**TCA cycle intermediates and related organic acids in white adipose tissue of sedentary female F344 rats**

White adipose tissue was taken from adult (about six-month-old) female Fischer 344 rats that served as sedentary controls in an eight-week treadmill endurance training study. The controls were placed on a stationary treadmill for 15 minutes a day, five days a week, to match the handling of the trained animals. The tissue was analysed with a targeted GC-MS panel that measures tricarboxylic acid (TCA) cycle intermediates and a few closely related acids, quantified against isotope-labelled internal standards.

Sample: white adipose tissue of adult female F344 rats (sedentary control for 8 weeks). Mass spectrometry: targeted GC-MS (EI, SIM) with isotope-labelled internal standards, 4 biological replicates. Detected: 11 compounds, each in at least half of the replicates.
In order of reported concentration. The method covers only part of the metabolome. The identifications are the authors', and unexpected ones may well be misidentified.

rank	molecule
1	Lactic acid
2	Glutamic acid
3	Aspartic acid
4	Citric acid
5	Malic acid
6	Succinic acid
7	Fumaric acid
8	Isocitric acid
9	cis-Aconitic acid
10	2-Oxoglutaric acid
11	2-Hydroxyglutaric acid

Lactic acid and glutamic acid lead this small targeted panel, well ahead of the TCA cycle intermediates proper. Of those intermediates, citric and malic acid are the most concentrated, while 2-oxoglutaric, cis-aconitic and isocitric acid sit near the bottom.